**Zmynd15 (Zinc finger MYND domain-containing protein 15) in Mus musculus [Q8C0R7]**

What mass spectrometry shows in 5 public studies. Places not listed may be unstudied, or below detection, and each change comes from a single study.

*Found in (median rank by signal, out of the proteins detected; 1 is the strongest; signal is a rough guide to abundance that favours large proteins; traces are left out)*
• round spermatids — no. 2400 of 6100 (2 studies, 2200 to 2600)
• testis — no. 4200 of 7200 (2 studies, 3700 to 4700)

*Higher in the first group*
• round spermatids vs late diplotene spermatocytes [sorted male germ cells from mouse testis]: 11× (n=3)

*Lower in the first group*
• Mov10l1 conditional knockout vs littermate control [testes of adult mice]: 3× (n=5)